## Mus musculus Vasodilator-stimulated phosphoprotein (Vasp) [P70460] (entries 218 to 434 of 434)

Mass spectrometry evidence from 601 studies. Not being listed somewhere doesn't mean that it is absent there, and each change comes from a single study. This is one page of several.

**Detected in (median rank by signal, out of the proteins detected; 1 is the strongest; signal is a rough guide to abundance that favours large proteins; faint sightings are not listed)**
- spinal cord stem cell cultures | #2500 of 7700 (1 study)
- sciatic nerve | #2400 of 6400 (5 studies, 1500 to 2600)
- head | #2200 of 5800 (1 study)
- cortical neurons | #2300 of 6000 (5 studies, 1900 to 3000)
- liver endothelial cells | #1900 of 4100 (1 study)
- granulosa cells | #1700 of 3200 (1 study)
- forepaw | #1800 of 3500 (1 study)
- MIN6 cells | #2800 of 8300 (1 study)
- KPK cells | #1900 of 3700 (1 study)
- 3T3-L1 adipocytes | #1700 of 3000 (1 study)
- kidney | #2400 of 5900 (17 studies, middle half 2100 to 3000)
- embryonic cerebral cortex | #2500 of 6200 (2 studies, 2200 to 2800)
- heart | #2200 of 4400 (22 studies, middle half 1600 to 2500)
- cortical thymic epithelial cells | #1800 of 2900 (1 study)
- right atrium | #2400 of 5500 (2 studies, 2000 to 2800)
- mIMCD-3 cells | #2300 of 5100 (2 studies, 1800 to 2800)
- small intestine epithelium | #2100 of 4200 (2 studies, 1800 to 2500)
- subcutaneous white adipose tissue | #2600 of 6100 (3 studies, 1700 to 3000)
- spermatocytes | #2800 of 7000 (1 study)
- hepatocytes | #2900 of 7600 (3 studies, 1800 to 5000)
- lens | #1800 of 3100 (2 studies, 1700 to 2000)
- retinal progenitor cells | #2300 of 4700 (1 study)
- submandibular gland | #2100 of 3900 (1 study)
- cortical neurons (Mus musculus with West Nile virus) | #2400 of 4800 (1 study)
- heart left ventricle | #2300 of 4600 (4 studies, 1800 to 2700)
- prostate | #1900 of 3100 (2 studies)
- KP-1 cells | #2100 of 3600 (1 study)
- left atrium | #2500 of 5300 (2 studies, 2100 to 3000)
- quadriceps muscle | #2400 of 4700 (2 studies, 2300 to 2500)
- left ventricle | #2500 of 4900 (3 studies, 1800 to 3000)
- cultured hippocampal neurons | #2400 of 4400 (1 study)
- Pfa1 cells | #2300 of 4100 (1 study)
- brown adipose tissue | #2700 of 5300 (6 studies, 2100 to 3600)
- cortex | #3100 of 6700 (1 study)
- gonadal adipose tissue | #3000 of 6400 (1 study)
- embryo | #2800 of 5400 (2 studies, 2400 to 3200)
- GT1-7 cells | #2300 of 3700 (1 study)
- kidney tubules | #3000 of 6100 (2 studies, 2600 to 3400)
- cardiomyocytes | #2900 of 5500 (1 study)
- liver | #3000 of 5700 (46 studies, middle half 2500 to 3500)
- cerebellum | #3200 of 6300 (6 studies, 1900 to 4200)
- testis | #3500 of 7800 (4 studies, 2400 to 4500)
- right ventricle | #2800 of 4900 (3 studies, 2000 to 3100)
- round spermatids | #3400 of 7000 (1 study)
- soleus muscle | #2900 of 4900 (4 studies, 2500 to 3500)
- prefrontal cortex | #3300 of 6200 (1 study)
- cortico-hippocampal neurons | #2700 of 4000 (1 study)
- hippocampal neurons | #3700 of 7300 (2 studies, 3600 to 3700)
- frontal cortex | #2800 of 4200 (1 study)
- retina | #3400 of 6100 (5 studies, 1700 to 4200)
- cortical astrocytes | #3600 of 6500 (1 study)
- mini-oocytes | #3400 of 6000 (1 study)
- hippocampus | #3600 of 6700 (10 studies, middle half 3000 to 4300)
- hypothalamus | #3700 of 6700 (4 studies, 3300 to 4700)
- neocortex | #3300 of 5100 (1 study)
- N9 microglia | #3600 of 6300 (1 study)
- brain | #3800 of 6600 (21 studies, middle half 2800 to 4200)
- olfactory bulb | #3400 of 5200 (2 studies, 2000 to 4700)
- NSC-34 cells | #3900 of 6300 (1 study)
- primary neurons | #4800 of 9200 (1 study)
- cerebral cortex | #4300 of 6900 (6 studies, 3100 to 4600)
- striatum | #4800 of 8300 (2 studies, 4200 to 5400)
- thalamus | #5000 of 8800 (1 study)

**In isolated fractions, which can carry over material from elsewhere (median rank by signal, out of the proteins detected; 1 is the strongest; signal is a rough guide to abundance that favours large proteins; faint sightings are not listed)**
- bone marrow-derived dendritic cells, phagosomes | #63 of 2300 (1 study)
- RAW264.7 cells, phagosomes | #100 of 2800 (1 study)
- bone marrow neutrophils, neutrophil extracellular traps | #160 of 4600 (1 study)
- bone marrow neutrophils, neutrophil extracellular traps (Mus musculus with SFTS virus) | #210 of 4200 (1 study)
- pancreatic ductal adenocarcinoma cells, integrin adhesion complexes | #100 of 420 (1 study)
- bone marrow, cytoplasm | #460 of 7300 (1 study)
- spleen, integral membranes | #290 of 2200 (1 study)
- T-cell blasts, T-cell immunological synaptosomes | #360 of 3300 (1 study)
- cytotoxic T cells, extracellular vesicles | #260 of 1500 (1 study)
- lung, nuclear extract | #590 of 7400 (1 study)
- embryonic stem cells, nucleus | #630 of 6700 (1 study)
- brain endothelial cells, culture medium | #430 of 2000 (1 study)
- iKras PDAC cells, RNA-bound proteins (OOPS interface) | #470 of 2200 (1 study)
- T-cell blasts, exosomes | #570 of 3100 (1 study)
- bone marrow, membranes | #960 of 8500 (1 study)
- lung, extracellular vesicles | #630 of 3600 (1 study)
- E0771 LM2 cells, plasma membrane | #630 of 3300 (1 study)
- cancer-associated fibroblasts, culture medium | #690 of 3400 (1 study)
- induced regulatory T cells, cell surface | #580 of 2400 (1 study)
- dermal microvascular endothelial cells, extracellular vesicles | #700 of 3300 (1 study)
- MC38 cells, culture medium | #510 of 1800 (1 study)
- embryonic stem cells, nuclear extract | #660 of 2700 (1 study)
- small intestinal epithelial cells, cytosol | #910 of 4900 (1 study)
- bone marrow-derived macrophages, phagosomes | #600 of 2100 (1 study)
- kidney, nuclear extract | #1200 of 7200 (1 study)
- iKras PDAC cells, OOPS organic phase | #710 of 2600 (1 study)
- epiblast stem cells, chromatin | #880 of 4000 (1 study)
- frontal cortex, synaptosomes | #800 of 3000 (1 study)
- stem cells, chromatin | #1100 of 4600 (1 study)
- small intestinal epithelial cells, membranes | #1600 of 6400 (1 study)
- C2C12 cells, cytoplasm | #1800 of 6900 (1 study)
- brain microvessels, microvascular fragments | #2100 of 9100 (1 study)
- gonadal white adipocytes, culture medium | #2000 of 6900 (1 study)

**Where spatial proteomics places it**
- actin cytoskeleton | E14TG2a cells
- cytoplasm | liver

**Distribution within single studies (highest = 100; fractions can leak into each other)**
- mesangial cells 100, glomerular endothelial cells 28, podocytes 4
- spleen 100, lung 55, thymus 38
- blastocyst 100, late 2-cell embryo 67, late 1-cell embryo 49, 4-cell embryo 36, down to morula 26
- cultured microglia 100, microglia 60, BV-2 cells 31
- kidney 100, brain 51, liver 50
- bone marrow 100, spleen 92, small intestine 50, large intestine 48, down to brain 9
- fractions of neural stem cells: whole 100, cytosol 89, nucleus 47

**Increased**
- blastocysts from C57BL/6J female x PWK/PhJ male mice, cultured in vitro from 8-cell embryos vs full-grown oocytes of C57BL/6J female mice | blastocyst vs full-grown oocyte | quantified only in Blastocyst (n=2)
- bone marrow-derived macrophages from mice | LPS (24 h) vs untreated, wild type | 1.8× (n=3)
- bone marrow-derived macrophages from mice | LPS (48 h) vs untreated, wild type | 2.7× (n=3)
- bone marrow-derived macrophages differentiated in vitro with M-CSF from C57BL/6J mice | LPS (10 ng/ml, 24 h) vs untreated | 1.9× (n=4)
- bone marrow-derived macrophages from C57BL/6 mice differentiated in culture with M-CSF | PGN4.9 nanoadjuvant vs no nanoadjuvant, in IL-4-polarised macrophages | 2.3× (n=3)
- sorted CD45-intermediate B220-intermediate IgM-negative pro- and pre-B cell precursors from bone marrow of mice | leukemia with heterozygous mutant IL7R vs control pro/pre-B cells | 1.7× (n=3)
- bronchoalveolar lavage fluid of mice | LPS (48 h) vs unchallenged, mannose receptor knockout mice | 2.1×
- interscapular brown adipose tissue of mice | high-fat diet vs normal chow diet | 1.4× (n=4)
- corpus callosum of mice | lysolecithin lesion at 7 dpi vs no injection | 2.3× (n=4)
- corpus callosum of mice | lysolecithin lesion at 14 dpi vs no injection | 2.7× (n=5)
- hearts of 26-day-old Bud23 fl/fl mice | Bud23 knockout (Mck-Cre) vs Cre-negative littermate control | quantified only in Bud23 knockout (n=3)
- heart tissue of mice | heterozygous Chchd10 mutant knock-in vs wild type | 1.4× (n=4)
- neutrophils differentiated from mouse Hoxb8 cells for 4 days vs mouse Hoxb8 cell-derived progenitors, before differentiation | day 4 neutrophils vs day 0 progenitors, control cells | 7× (n=3)
- immortalized adult-derived mouse microglial (IMG) cells | LPS (24 h) vs untreated, in wild type cells | 3.2× (n=3)
- immortalized adult-derived mouse microglial (IMG) cells | LPS (24 h) vs untreated, in Kdm5b knockout cells | 2.9× (n=3)
- immortalized bone-marrow-derived macrophages from mice | Pam3CSK4 (100 ng/mL, 6 h) vs untreated | 1.8× (n=3)
- immortalized bone-marrow-derived macrophages from mice | extracellular Kdo2-lipid A (1 ng/mL, 24 h) vs untreated | 1.9× (n=3)
- immortalized bone-marrow-derived macrophages from mice | Pam3CSK4 priming then transfected Kdo2-lipid A vs untreated | 2× (n=3)
- immortalized mouse macrophages (wild type) | LPS (24 h) vs untreated | 2× (n=3)
- immortalized mouse macrophages with CRISPR MARCKS knockout | LPS (24 h) vs untreated, in MARCKS knockout cells | 1.6× (n=3)
- kidney of adult mice | unilateral ureteral obstruction vs sham operation | 9× (n=5)
- liver of mice | CDAHFD vs regular chow | 1.6× (n=6)
- liver of male C57BL/6 mice | CCl4 vs olive oil control | 1.4× (n=3)
- livers of adult female mice after 24 h fasting | hepatocyte Tsc1 knockout with RagA GTP vs wild type | 1.7× (n=4)
- liver of mice | advanced NASH (fibrotic) vs normal | 1.8× (n=8)
- cytoplasmic fraction of livers from 3-month-old C57BL/6 mice | hepatocyte-specific Atg7 knockout vs control | 6.2×
- liver of adult male mice | fast food-mimicking diet vs low-fat diet, both at 22 °C for 24 weeks | 1.5× (n=6)
- mouse macrophages in culture | Neisseria OMVs (50 µg/mL, 24 h) vs PBS | 2.4× (n=3)
- macrophages differentiated in culture from mouse Hoxb8 progenitors with M-CSF | poly(I:C) (10 µg/ml, 24 h) vs untrained | 1.6× (n=4)
- purified monocytic myeloid-derived suppressor cells differentiated ex vivo from bone marrow of C57BL/6 mice vs ex vivo differentiated bone marrow-derived myeloid cells of C57BL/6 mice cultured in B16F0-MCSF conditioned medium | monocytic MDSC vs TAM | 4.4× (n=3)
- pancreas of mice | cerulein-induced acute pancreatitis vs sham | 1.5× (n=6)
- sorted blood reticulocytes of mice | Maea conditional knockout (Vav1-Cre) vs wild type | 1.4× (n=2)
- right ventricle of adult mice | high-fat diet, L-NAME and chronic hypoxia vs standard chow diet | 1.6× (n=4)
- right ventricle of adult mice | chronic hypoxia vs standard chow diet (normoxia) | 1.8× (n=4)
- right ventricle of adult mice | chronic hypoxia added to high-fat diet and L-NAME vs high-fat diet and L-NAME alone | 1.7× (n=5)
- sorted male germ cells from mouse testis | round spermatids vs late diplotene spermatocytes | 2.2× (n=3)
- back skin of mice | old vs young | 1.7× (n=4)
- skin of mice | skin incision vs sham | 2× (n=3)
- back skin of adult mice | imiquimod with vehicle gel vs vehicle gel only | 1.8× (n=6)
- sorted male germ cells from mouse testis | early pachytene vs zygotene spermatocytes | 1.6× (n=3)
- spleen of C57BL/6J mice | 4 weeks vs 1 week of age | 2× (n=10)

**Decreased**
- aorta arch of adult male Ldlr-/- mice | high-fat diet vs normal chow diet | 1.6× (n=5)
- aorta segments of adult male Apoe-/- mice | angiotensin II infusion vs saline | 1.5× (n=48)
- aorta segments of adult male Ldlr-/- mice | angiotensin II infusion vs saline | 1.8× (n=48)
- aorta of Ldlr-deficient mice | high-fat diet vs regular chow diet, 6 months | 2.4× (n=4)
- primary B cells from mouse lymph nodes, activated in culture | LPS + IL-4 stimulation vs naive | 1.7× (n=3)
- primary B cells from mouse lymph nodes | activated vs naive | 2.6× (n=3)
- B cells purified from lymph nodes of adult C57BL/6 mice | anti-CD40 + IL-4 (40 h) vs naive | 3.1× (n=3)
- B cells purified from lymph nodes of adult C57BL/6 mice | anti-IgM + anti-CD40 (40 h) vs naive | 1.9× (n=3)
- B cells purified from lymph nodes of adult C57BL/6 mice | anti-IgM + anti-CD40 + IL-4 (40 h) vs naive | 2.7× (n=3)
- B cells purified from lymph nodes of adult C57BL/6 mice | anti-IgM + IL-4 (40 h) vs naive | 3.6× (n=3)
- brain of C57BL/6J mice | 4 weeks vs 1 week of age | 1.7× (n=9)
- CD8+ T cells from mouse spleen expanded ex vivo | CpG ODN 1668 vs vehicle control | 1.6× (n=5)
- CD8+ T cells from wild-type mice | CD3/CD28 stimulation for 48 h vs not stimulated, Foxk1 knockout | 1.8× (n=4)
- cochleae of male BALB/c mice vs cochleae of adult male BALB/c mice | neonatal vs normal-hearing adult | 2.1× (n=3)
- EpCAM+ colonic epithelial cells sorted from distal colon of C57BL/6 mice | wild-type C. rodentium-attached cells (6 dpi) vs uninfected | 1.8× (n=3)
- EpCAM+ colonic epithelial cells sorted from distal colon of C57BL/6 mice | CRM12 C. rodentium-attached cells (6 dpi) vs uninfected | 2× (n=3)
- mouse embryonic fibroblasts and early iPSC colonies during reprogramming with Yamanaka factors | CYLD-deficient vs wild-type, day 4 of reprogramming | 2.2× (n=3)
- mouse embryonic stem cell-derived gastruloids | 72 h vs 0 h | 1.5× (n=3)
- mouse embryonic stem cell-derived gastruloids | 96 h vs 0 h | 1.5× (n=3)
- mouse embryonic stem cell-derived gastruloids | 120 h vs 0 h | 2.1× (n=3)
- immortalized bone-marrow-derived macrophages from mice | extracellular lipid IVa vs extracellular Kdo2-lipid A (1 ng/mL, 24 h) | 1.8× (n=3)
- extracellular vesicles from J774 mouse macrophage cultures | Coxiella burnetii infection vs uninfected | 1.5×
- liver of C57BL/6J mice | 4 weeks vs 1 week of age | 2.3× (n=10)
- liver of female Lal-/- (lysosomal acid lipase-deficient) mice | lanifibranor (30 mg/kg, 21 days) vs vehicle | 1.6× (n=4)
- mouse embryonic fibroblast (MEF) cells | osmotic stress (sucrose 450 mosm/L, 24 h) vs control medium, both mock transfected | 1.8× (n=5)
- mouse embryonic fibroblast (MEF) cells | osmotic stress (sucrose 450 mosm/L, 24 h) vs control medium, both Bpgm knockdown | 1.8× (n=5)
- CD11b-positive microglia isolated from cerebrum of mice | APP NL-G-F knock-in vs wild type, 12 months old | 1.8× (n=3)
- oocytes isolated from mouse ovaries | postnatal day 15 vs day 10 | 2.3× (n=6)

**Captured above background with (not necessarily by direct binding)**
- anti-PKA phospho-substrate (RRXS/T) pull-downs from wild-type mouse brain | PKA phospho-substrate antibody pull-down vs IgG control | quantified only in PKA substrate IP (n=4)
- pull-downs with anti-gephyrin or control binders from cortex and hippocampus lysates of adult C57BL/6J mice vs pull-downs with control IgG from cortex and hippocampus lysates of adult C57BL/6J mice | anti-gephyrin antibody 3B11 pull-down vs control IgG pull-down | quantified only in 3B11 antibody (n=3, technical repeats)
- streptavidin pull-downs of biotinylated proteins from cultured mouse embryonic cortical neurons | Myc-BirA*-TRIM9 deltaRING pull-down vs Myc-BirA* alone | 17× (n=2)
- streptavidin pull-downs of biotinylated proteins from cultured mouse embryonic cortical neurons | Myc-BirA*-TRIM67 deltaRING pull-down vs Myc-BirA* alone | 12× (n=2)
- streptavidin pull-downs of biotinylated proteins from mouse im-PSC-C2 pancreatic fibroblasts | BirA*-LPP proximity labelling vs BirA* alone | quantified only in LPP bait (n=3)
- streptavidin pull-downs of biotinylated proteins from mouse im-PSC-C2 pancreatic fibroblasts | BirA*-palladin proximity labelling vs BirA* control | quantified only in Palladin bait (n=3)
- streptavidin pull-downs of biotinylated proteins from mouse im-PSC-C2 pancreatic fibroblasts | BirA*-zyxin proximity labelling vs BirA* control | quantified only in Zyxin bait (n=3)
- RIME antibody pull-downs from mouse Neuro-2a cells | anti-ARGLU1 pull-down vs IgG, both dexamethasone-treated | quantified only in ARGLU1 dexamethasone (n=2)

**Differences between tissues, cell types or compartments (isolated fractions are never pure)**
- extracellular vesicles from mouse 4T1 breast cancer cells | MoVes vs large EVs | 2.1× lower (n=3)
- Mus musculus bone marrow monocytes | CD11b-high vs CD11b-low precursors, both from control mice | 1.5× higher (n=4)
- Mus musculus | isolated brain endothelial cells vs full brain tissue | 4.6× higher (n=4)
- Mus musculus | GFP-positive interneurons vs GFP-negative cells, both sham | 4× lower (n=6)
- FACS-sorted cells from mouse embryonic stem cell-derived gastruloids | BFP-positive vs reporter-negative cells | 1.6× higher (n=3)
- Mus musculus | kidney vs brain | 1.9× higher (n=2)
- Mus musculus nuclear extract | kidney vs liver, ZT4 | 3.2× higher (n=3)
- Mus musculus nuclear extract | kidney vs liver, ZT7 | 3.3× higher (n=3)
- Mus musculus | abscess vs cortex, 4 days post infection | 8.8× higher (n=3)
- Mus musculus | lung vs kidney | quantified only in lung (n=3)
- Mus musculus nuclear extract | lung vs liver, ZT7 | 8.3× higher (n=3)
- Mus musculus nuclear extract | lung vs liver, ZT10 | 8.1× higher (n=3)
- Mus musculus | mesangial cells vs endothelial cells | 3.6× higher (n=5)
- mouse neural stem cells | nucleus vs whole cell input | 2.1× lower (n=4)
- mouse neural stem cells | nucleus vs cytosol | 1.9× lower (n=4)
- Mus musculus | podocytes vs endothelial cells | 6× lower (n=5)
- Mus musculus | preCFU-E vs preMegE, both wild type | 2.2× lower (n=3)
- Mus musculus | epithelial cell-enriched fraction vs whole jejunum tissue | 1.9× lower (n=9)
- Mus musculus T-cell blasts | TIS vs parental cell lysate | 3.2× higher (n=3)
- Mus musculus T-cell blasts | exosomes vs parental cell lysate | 2.6× higher (n=3)
- Mus musculus T-cell blasts | TIS vs parental cell lysate | 7× higher (n=3)
- Mus musculus | thymus vs spleen | 2.9× lower (n=3)

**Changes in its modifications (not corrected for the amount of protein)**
- S235 phosphorylation (P70460): liver of adult male fasted mice with inducible hepatocyte-specific Lkb1 deletion or Cre-negative Lkb1 flox littermate controls | hepatocyte Lkb1 knockout vs wild type, fasted | quantified only in WT fasted (n=4)
- S235 phosphorylation (P70460): liver of mice | long-acting glucagon analogue vs vehicle, chow diet | 1.5× higher (n=4)
- S235 phosphorylation (P70460): isogenic mouse Neuro-2a cells expressing human apoE | apoE4 vs apoE3 expression | 14× higher (n=3)
- S235 phosphorylation (P70460): mouse NIH3T3 cell clones stably expressing human Erk1 | BVD-523 vs no inhibitor, Erk1 R84S, day 3 | 6× lower (n=3)
- S285 phosphorylation (P70460): mouse Ba/F3 pro-B cells expressing JAK2 V617F | Ybx1 shRNA knockdown vs non-targeting shRNA | 3.3× higher (n=4)
- S285 phosphorylation (P70460): quiescent primary lung fibroblasts from mice, grown to confluence in culture | 32 °C vs 37 °C, both in 350 mOsm/l medium | 1.7× lower (n=2)
- S317 phosphorylation (P70460): mouse NMuMG mammary epithelial cells stably expressing the indicated construct | Fgfr2 lacking exon 18 overexpression vs GFP | 2.5× higher (n=4)
- S317 phosphorylation (P70460): mouse NMuMG mammary epithelial cells stably expressing the indicated construct | Fgfr2 lacking exon 18 vs full-length Fgfr2 | 1.7× higher (n=4)
- S317 phosphorylation (P70460): mouse NMuMG mammary epithelial cells stably expressing the indicated construct | Fgfr2 lacking exon 18 fused to Bicc1 vs full-length Fgfr2 fused to Bicc1 | 2× higher (n=3)
- Y39 phosphorylation (P70460): short-term expanded primary CD4+ T cells from mouse lymph nodes and spleen | TCR stimulation (15 s) vs unstimulated | 1.8× lower (n=3)
- Y39 phosphorylation (P70460): short-term expanded primary CD4+ T cells from mouse lymph nodes and spleen | TCR stimulation (120 s) vs unstimulated | 2.3× lower (n=3)
- Y39 phosphorylation (P70460): short-term expanded primary CD4+ T cells from mouse lymph nodes and spleen | TCR stimulation (300 s) vs unstimulated | 1.7× lower (n=3)
- Y39 phosphotyrosine (P70460): mouse NMuMG mammary epithelial cells stably expressing the indicated construct | Fgfr2 lacking exon 18 vs full-length Fgfr2 | 1.8× higher (n=3)